Title: Polar metabolites in plasma of chow-fed 129S6/SvEvTac mice (HILIC negative mode)

Plasma was collected from 129S6/SvEvTac mice on normal chow after a 2-hour fast. Anionic polar metabolites, such as organic acids, sugars, nucleotides and bile acids, were measured by hydrophilic-interaction LC-MS in negative ion mode on a triple quadrupole instrument.

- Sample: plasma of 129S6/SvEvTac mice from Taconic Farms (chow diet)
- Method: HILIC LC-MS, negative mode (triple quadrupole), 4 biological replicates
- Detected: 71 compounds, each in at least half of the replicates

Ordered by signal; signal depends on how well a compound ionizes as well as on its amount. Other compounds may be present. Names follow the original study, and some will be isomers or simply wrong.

{"rank": 1, "compound": "Hexose"}
{"rank": 2, "compound": "Succinic acid"}
{"rank": 3, "compound": "Lactic acid"}
{"rank": 4, "compound": "Uridine"}
{"rank": 5, "compound": "Citric acid"}
{"rank": 6, "compound": "Hypoxanthine"}
{"rank": 7, "compound": "Inosine"}
{"rank": 8, "compound": "Malic acid"}
{"rank": 9, "compound": "Glycerol 3-phosphate"}
{"rank": 10, "compound": "Sorbitol"}
{"rank": 11, "compound": "Uracil"}
{"rank": 12, "compound": "Xanthine"}
{"rank": 13, "compound": "Pantothenic acid"}
{"rank": 14, "compound": "4-Hydroxybenzaldehyde"}
{"rank": 15, "compound": "Fumaric acid or Maleic acid"}
{"rank": 16, "compound": "Glutathione"}
{"rank": 17, "compound": "2-Oxoglutaric acid"}
{"rank": 18, "compound": "trans-Aconitic acid"}
{"rank": 19, "compound": "Cytidine"}
{"rank": 20, "compound": "Isocitric acid"}
{"rank": 21, "compound": "Hippuric acid"}
{"rank": 22, "compound": "Methylmalonic acid"}
{"rank": 23, "compound": "Sucrose"}
{"rank": 24, "compound": "2-Phosphoglyceric acid"}
{"rank": 25, "compound": "Fructose 6-phosphate"}
{"rank": 26, "compound": "3-Hydroxybutyric acid"}
{"rank": 27, "compound": "Pentose phosphate"}
{"rank": 28, "compound": "Quinolinic acid"}
{"rank": 29, "compound": "2-Hydroxyglutaric acid"}
{"rank": 30, "compound": "Indoxyl sulfate"}
{"rank": 31, "compound": "Adipic acid"}
{"rank": 32, "compound": "2-Hydroxybutyric acid"}
{"rank": 33, "compound": "ADP"}
{"rank": 34, "compound": "AMP"}
{"rank": 35, "compound": "Oxalic acid"}
{"rank": 36, "compound": "Lactose"}
{"rank": 37, "compound": "Glucuronic acid"}
{"rank": 38, "compound": "Kynurenine"}
{"rank": 39, "compound": "Thymine"}
{"rank": 40, "compound": "4-Pyridoxic acid"}
{"rank": 41, "compound": "3-Methyladipic acid or Pimelic acid"}
{"rank": 42, "compound": "Guanosine"}
{"rank": 43, "compound": "Phosphocreatine"}
{"rank": 44, "compound": "Dihydroxyacetone phosphate or Glyceraldehyde 3-phosphate"}
{"rank": 45, "compound": "Adenine"}
{"rank": 46, "compound": "3-Phosphoglyceric acid"}
{"rank": 47, "compound": "myo-Inositol"}
{"rank": 48, "compound": "Orotic acid"}
{"rank": 49, "compound": "Glycodeoxycholic acid or Glycochenodeoxycholic acid"}
{"rank": 50, "compound": "Uric acid"}
{"rank": 51, "compound": "Hexose bisphosphate"}
{"rank": 52, "compound": "Phosphoenolpyruvic acid"}
{"rank": 53, "compound": "Cystathionine"}
{"rank": 54, "compound": "Taurocholic acid"}
{"rank": 55, "compound": "GDP"}
{"rank": 56, "compound": "UMP"}
{"rank": 57, "compound": "Erythrose 4-phosphate"}
{"rank": 58, "compound": "UDP-glucose"}
{"rank": 59, "compound": "3-Indolepropionic acid"}
{"rank": 60, "compound": "IMP"}
{"rank": 61, "compound": "cAMP"}
{"rank": 62, "compound": "Phosphotyrosine"}
{"rank": 63, "compound": "6-Phosphogluconic acid"}
{"rank": 64, "compound": "CMP"}
{"rank": 65, "compound": "5-Methyltetrahydrofolic acid"}
{"rank": 66, "compound": "UDP"}
{"rank": 67, "compound": "Propionic acid"}
{"rank": 68, "compound": "Taurodeoxycholic acid or Taurochenodeoxycholic acid"}
{"rank": 69, "compound": "Cholic acid"}
{"rank": 70, "compound": "Glycocholic acid"}
{"rank": 71, "compound": "Mevalonate 5-phosphate"}

Hexose, succinate, lactate, uridine and citrate lead, followed by purine catabolites and malate. Microbially derived compounds such as hippuric acid and indoxyl sulfate appear at low levels. Bile acids, taurocholic acid included, sit near the bottom.